# VIT_04s0008g01530 (SHSP domain-containing protein) in Vitis vinifera

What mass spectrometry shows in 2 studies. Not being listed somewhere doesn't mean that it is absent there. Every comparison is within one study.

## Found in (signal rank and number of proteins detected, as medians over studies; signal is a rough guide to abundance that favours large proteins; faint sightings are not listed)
• leaf petiole (Vitis vinifera with Grapevine red blotch virus) — no. 870 of 4000 (1 study)
• leaf petiole — no. 1100 of 3900 (1 study)
• berry skin — no. 560 of 940 (1 study)
• berry skin (Vitis vinifera with Vitis berlandieri with Vitis riparia) — no. 640 of 1000 (1 study)